== CELE_W01B11.6 (Thioredoxin domain-containing protein) in Caenorhabditis elegans ==

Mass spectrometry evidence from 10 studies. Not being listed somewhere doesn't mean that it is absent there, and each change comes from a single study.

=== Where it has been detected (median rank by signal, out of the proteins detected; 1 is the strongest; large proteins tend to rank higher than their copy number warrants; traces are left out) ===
* whole organism | #1500 of 4500 (3 studies, 1200 to 1700)
* whole body | #1800 of 4700 (3 studies, 1200 to 2100)
* whole animal | #2000 of 4300 (1 study)
* young adult | #3700 of 5400 (1 study)

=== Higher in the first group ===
* soluble fraction of lysate from non-synchronized hsp-17 deletion Caenorhabditis elegans heated at 37 °C | added Hsp17 vs no added chaperone | 3x (n=4)
* soluble fraction of lysate from non-synchronized hsp-17 deletion Caenorhabditis elegans heated at 37 °C | added Sip1 vs no added chaperone | 3.4x (n=4)
* whole adult C. elegans worms | daf-2(e1370) vs wild type, both at day 15 of adulthood | 2.4x (n=4)

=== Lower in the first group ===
* single whole adult Caenorhabditis elegans worms | adult day 5 vs adult day 1 | 1.5x (n=11)
* whole adult C. elegans worms | day 15 vs day 1 of adulthood, wild type | 2.9x (n=4)